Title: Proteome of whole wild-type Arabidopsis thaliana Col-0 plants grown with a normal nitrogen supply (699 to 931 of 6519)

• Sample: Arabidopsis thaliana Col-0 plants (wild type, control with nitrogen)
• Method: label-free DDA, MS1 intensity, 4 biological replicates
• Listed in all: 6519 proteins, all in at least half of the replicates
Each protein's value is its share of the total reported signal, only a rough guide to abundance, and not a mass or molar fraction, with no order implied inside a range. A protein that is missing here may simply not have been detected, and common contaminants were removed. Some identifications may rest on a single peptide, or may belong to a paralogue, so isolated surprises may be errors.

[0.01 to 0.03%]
gene,description
ABCE2,ABC transporter E family member 2
ABCG36,ABC transporter G family member 36
ACC1,Acetyl-CoA carboxylase 1
accD,"Acetyl-coenzyme A carboxylase carboxyl transferase subunit beta, chloroplastic"
ACO4,1-aminocyclopropane-1-carboxylate oxidase 4
ACP4,"Acyl carrier protein 4, chloroplastic"
ACR12,ACT domain-containing protein ACR12
ACX4,"Acyl-coenzyme A oxidase 4, peroxisomal"
ADK2,Adenosine kinase 2
AGO1,Protein argonaute 1
AGT2,"Alanine--glyoxylate aminotransferase 2 homolog 1, mitochondrial"
AHASS1,"Acetolactate synthase small subunit 1, chloroplastic"
ALDH10A9,"Aminoaldehyde dehydrogenase ALDH10A9, peroxisomal"
ALDH5F1,"Succinate-semialdehyde dehydrogenase, mitochondrial"
AMC4,Metacaspase-4
APP1,Aminopeptidase P1
APX3,L-ascorbate peroxidase 3
ARD3,Acireductone dioxygenase 3
ASP3,"Aspartate aminotransferase 3, chloroplastic"
At1g04170,eukaryotic translation initiation factor 2 gamma subunit
At1g04420,Aldo/keto reducatase family protein
At1g18070,T10F20.8 protein
At1g21440,At1g21440
AT1G29250.1,INVOLVED IN rRNA PROCESSING 5
At1g47710,Serpin-ZX
At1g56110,homolog of nucleolar protein NOP56
At1g56190,"Phosphoglycerate kinase 2, chloroplastic"
At1g60420,Probable nucleoredoxin 1
At1g68590,Small ribosomal subunit protein cS23z
At1g72550,"Phenylalanine--tRNA ligase beta subunit, cytoplasmic"
AT1G74910.2,KONJAC 1
At1g76160,SKU5 similar 5
At2g10940,At2g10940/F15K19.1
At2g18110,Elongation factor 1-delta 2
At2g21390,Coatomer subunit alpha-2
AT2G30200.1,"EMBRYO DEFECTIVE 3147, malonyl CoA-ACP malonyltransferase"
At2g32520,Alpha/beta-Hydrolases superfamily protein
At2g34040,Apoptosis inhibitory protein 5 (API5)
AT2G35660.1,
At2g37690,phosphoribosylaminoimidazole carboxylase
At2g40290,Eukaryotic translation initiation factor 2 subunit alpha homolog
At2g40660,"Nucleic acid-binding, OB-fold-like protein"
At2g44050,"6,7-dimethyl-8-ribityllumazine synthase, chloroplastic"
At3g02200,Eukaryotic translation initiation factor 3 subunit M
At3g02760,"Histidine--tRNA ligase, cytoplasmic"
At3g05900,Uncharacterized protein
At3g08030,Uncharacterized protein At3g08030
At3g11400,eukaryotic translation initiation factor 3G1
At3g12800,"Peroxisomal 2,4-dienoyl-CoA reductase [(3E)-enoyl-CoA-producing]"
At3g16530,Lectin-like protein At3g16530
At3g17020,AT3g17020/K14A17_14
At3g23600,Dienelactone hydrolase domain-containing protein
At3g53180,nodulin/glutamine synthase-like protein
AT3G53990.1,Universal stress protein
At3g59020,Importin beta-like SAD2 homolog
AT3G61540.1,prolyl aminopeptidase 2
At4g09670,Uncharacterized oxidoreductase At4g09670
At4g15390,HSR201 like protein
At4g19880,Uncharacterized protein At4g19880
At4g27450,HYPOXIA RESPONSE UNKNOWN PROTEIN 54
At4g33760,"Aspartate--tRNA ligase, chloroplastic/mitochondrial"
At5g05010,Coatomer subunit delta
At5g08300,"Succinate--CoA ligase [ADP-forming] subunit alpha-1, mitochondrial"
At5g12110,Elongation factor 1-beta 1
At5g13030,SELENOPROTEIN O
At5g14590,"Isocitrate dehydrogenase [NADP], chloroplastic/mitochondrial"
At5g15610,Uncharacterized protein At5g15610
AT5G17710.2,"embryo defective 1241, Chloroplast GrpE 1"
At5g19440,NAD-dependent epimerase/dehydratase domain-containing protein
At5g26280,AT5g26280/T19G15_130
AT5G36210.1,
At5g39410,Probable mitochondrial saccharopine dehydrogenase-like oxidoreductase At5g39410
At5g40450,Regulator of bulb biogenesis1
AT5G41970.1,
At5g43830,DUF3700 domain-containing protein
At5g46580,"Pentatricopeptide repeat-containing protein At5g46580, chloroplastic"
At5g48480,Uncharacterized protein At5g48480
AT5G60160.1,M18 aspartyl aminopeptidase2
At5g63680,Pyruvate kinase
ATP1,"Probable pterin-4-alpha-carbinolamine dehydratase, chloroplastic"
ATPC1,"ATP synthase gamma chain 1, chloroplastic"
ATPD,"ATP synthase subunit delta, chloroplastic"
AVP1,Pyrophosphate-energized vacuolar membrane proton pump 1
BETAB-AD,Beta-adaptin-like protein B
BGLU44,Beta-glucosidase 44
BIG5,Brefeldin A-inhibited guanine nucleotide-exchange protein 5
BIP1,Heat shock 70 kDa protein BIP1
BXL4,Beta-D-xylosidase 4
CAP1,Cyclase-associated protein 1
CCH,Copper transport protein CCH
CGS1,"Cystathionine gamma-synthase 1, chloroplastic"
CHLH,"Magnesium-chelatase subunit ChlH, chloroplastic"
CHLI2,"Magnesium-chelatase subunit ChlI-2, chloroplastic"
CHLP,"Geranylgeranyl diphosphate reductase, chloroplastic"
CLPB3,"Chaperone protein ClpB3, chloroplastic"
CLPC2,"Chaperone protein ClpC2, chloroplastic"
CLPR3,"ATP-dependent Clp protease proteolytic subunit-related protein 3, chloroplastic"
CLPT1,"ATP-dependent Clp protease ATP-binding subunit CLPT1, chloroplastic"
CORI3,Cystine lyase CORI3
CRT2,Calreticulin-2
CXE12,Probable carboxylesterase 12
CYS1,Cysteine proteinase inhibitor 1
CYTB5-E,Cytochrome b5 isoform E
CYTC-1,Cytochrome c-1
DGR2,"Protein DUF642 L-GALACTONO-1,4-LACTONE-RESPONSIVE GENE 2"
DHAR2,Glutathione S-transferase DHAR2
DOX1,Alpha-dioxygenase 1
DPE2,4-alpha-glucanotransferase DPE2
DRP1A,Phragmoplastin DRP1A
DXR,"1-deoxy-D-xylulose 5-phosphate reductoisomerase, chloroplastic"
EMB1144,"Chorismate synthase, chloroplastic"
EMB1467,"NADH dehydrogenase [ubiquinone] iron-sulfur protein 1, mitochondrial"
EMB2360,"Glutathione reductase, chloroplastic"
EMB3004,"Bifunctional 3-dehydroquinate dehydratase/shikimate dehydrogenase, chloroplastic"
ERF1-2,Eukaryotic peptide chain release factor subunit 1-2
F3H,"Naringenin,2-oxoglutarate 3-dioxygenase"
FAP1,Fatty-acid-binding protein 1
FER4,"Ferritin-4, chloroplastic"
FLA8,Fasciclin-like arabinogalactan protein 8
FMT,Clustered mitochondria protein
FPS1,"Farnesyl pyrophosphate synthase 1, mitochondrial"
G6PD2,"Glucose-6-phosphate 1-dehydrogenase 2, chloroplastic"
G6PD6,"Glucose-6-phosphate 1-dehydrogenase 6, cytoplasmic"
GAMMACA2,"Gamma carbonic anhydrase 2, mitochondrial"
GATB,"Glutamyl-tRNA(Gln) amidotransferase subunit B, chloroplastic/mitochondrial"
GDH3,"Glycine cleavage system H protein 3, mitochondrial"
GDI1,Guanosine nucleotide diphosphate dissociation inhibitor 1
GLU2,"Ferredoxin-dependent glutamate synthase 2, chloroplastic"
GLYR1,Glyoxylate/succinic semialdehyde reductase 1
GSTU5,Glutathione S-transferase U5
GWD3,"Phosphoglucan, water dikinase, chloroplastic"
HPR2,Glyoxylate/hydroxypyruvate reductase A HPR2
HSP90-1,Heat shock protein 90-1
IAR4,"Pyruvate dehydrogenase E1 component subunit alpha-2, mitochondrial"
IDH1,"Isocitrate dehydrogenase [NAD] regulatory subunit 1, mitochondrial"
ILA,Protein ILITYHIA
IQD32,Protein IQ-DOMAIN 32
JAL11,Jacalin-related lectin 11
KAB1,Probable voltage-gated potassium channel subunit beta
LACS4,Long chain acyl-CoA synthetase 4
LAP2,"Leucine aminopeptidase 2, chloroplastic"
LFNR2,"Ferredoxin--NADP reductase, leaf isozyme 2, chloroplastic"
LHCB4.1,"Chlorophyll a-b binding protein CP29.1, chloroplastic"
LHCB4.2,"Chlorophyll a-b binding protein CP29.2, chloroplastic"
MIRO1,Mitochondrial Rho GTPase 1
MLP28,MLP-like protein 28
MMT1,Methionine S-methyltransferase
MSD1,"Superoxide dismutase [Mn] 1, mitochondrial"
MSRB2,"Peptide methionine sulfoxide reductase B2, chloroplastic"
MUR1,"GDP-mannose 4,6 dehydratase 2"
P67,"Pentatricopeptide repeat-containing protein At4g16390, chloroplastic"
PAC1,Proteasome subunit alpha type-4-A
PAF1,Proteasome subunit alpha type-1-A
PATL1,Patellin-1
PBA1,Proteasome subunit beta type-6
PBD1,Proteasome subunit beta type-2-A
PBE1,Proteasome subunit beta type-5-A
PBG1,Proteasome subunit beta type-4
PCNA,Proliferating cellular nuclear antigen 1
PER21,Peroxidase 21
PER45,Peroxidase 45
PGD1,"6-phosphogluconate dehydrogenase, decarboxylating 1, chloroplastic"
PGL3,"6-phosphogluconolactonase 3, chloroplastic"
PIP1-2,Aquaporin PIP1-2
PMDH1,"Malate dehydrogenase 1, peroxisomal"
PNP1,"Polyribonucleotide nucleotidyltransferase 1, chloroplastic"
PP2AA3,Serine/threonine-protein phosphatase 2A 65 kDa regulatory subunit A gamma isoform
PRP19B,Pre-mRNA-processing factor 19 homolog 2
psaB,Photosystem I P700 chlorophyll a apoprotein A2
PSAF,"Photosystem I reaction center subunit III, chloroplastic"
PSAN,"Photosystem I reaction center subunit N, chloroplastic"
psbB,Photosystem II CP47 reaction center protein
psbD,Photosystem II D2 protein
RBG2,"Glycine-rich RNA-binding protein 2, mitochondrial"
REC2,Protein REDUCED CHLOROPLAST COVERAGE 2
RGP5,Probable UDP-arabinopyranose mutase 5
RIDA,"Reactive Intermediate Deaminase A, chloroplastic"
RNJ,Ribonuclease J
RPL10,Large ribosomal subunit protein uL10c
RPL10AB,Large ribosomal subunit protein uL1y
rpl14,Large ribosomal subunit protein uL14c
rpl16,Large ribosomal subunit protein uL16c
RPL19C,Large ribosomal subunit protein eL19y
rpl2-A,Large ribosomal subunit protein uL2cz/uL2cy
rpl20,Large ribosomal subunit protein bL20c
RPL21,Large ribosomal subunit protein bL21c
RPL24,Large ribosomal subunit protein uL24c
RPL36C,Large ribosomal subunit protein eL36x
RPL7AA,Large ribosomal subunit protein eL8z
RPN8A,26S proteasome non-ATPase regulatory subunit 7 homolog A
RPN9B,26S proteasome non-ATPase regulatory subunit 13 homolog B
RPP1C,Large ribosomal subunit protein P1y
RPP2A,Large ribosomal subunit protein P2z
RPS10,Small ribosomal subunit protein uS10c
rps19,Small ribosomal subunit protein uS19c
RPS19B,Small ribosomal subunit protein eS19y
RPS20,Small ribosomal subunit protein bS20c
RPS24B,Small ribosomal subunit protein eS24y
RPS3AB,Small ribosomal subunit protein eS1y
RPS3B,Small ribosomal subunit protein uS3y
RPS3C,Small ribosomal subunit protein uS3x
rps5,Small ribosomal subunit protein uS5c
RPS7B,Small ribosomal subunit protein eS7y
rps8,Small ribosomal subunit protein uS8c
SAC7,Phosphoinositide phosphatase SAC7
SAL1,"3'(2'),5'-bisphosphate nucleotidase 1"
SAM2,S-adenosylmethionine synthase 2
SAR1B,Small COPII coat GTPase SAR1B
SBP1,Selenium-binding protein 1
SBT2.3,Subtilisin-like protease SBT2.3
SDH1-1,"Succinate dehydrogenase [ubiquinone] flavoprotein subunit 1, mitochondrial"
SDR4,Short-chain dehydrogenase reductase 4
SKU5,Monocopper oxidase-like protein SKU5
SOX,Sulfite oxidase
SSU1,3-isopropylmalate dehydratase small subunit 1
SSU3,3-isopropylmalate dehydratase small subunit 3
STR2,Thiosulfate/3-mercaptopyruvate sulfurtransferase 2
SUR1,S-alkyl-thiohydroximate lyase SUR1
TIC40,"Protein TIC 40, chloroplastic"
TIF3H1,Eukaryotic translation initiation factor 3 subunit H
TOM40-1,Mitochondrial import receptor subunit TOM40-1
TPS7,"Probable alpha,alpha-trehalose-phosphate synthase [UDP-forming] 7"
TRN1,Transportin-1
TRX5,Thioredoxin H5
TUBB6,Tubulin beta-6 chain
UGGT,UDP-glucose:glycoprotein glucosyltransferase
UPL2,E3 ubiquitin-protein ligase UPL2
VDAC2,Mitochondrial outer membrane protein porin 2
VEP1,"3-oxo-Delta(4,5)-steroid 5-beta-reductase"
VHA-G1,V-type proton ATPase subunit G1
VHA-H,V-type proton ATPase subunit H
VLN2,Villin-2
YCF54,"Protein YCF54, chloroplastic"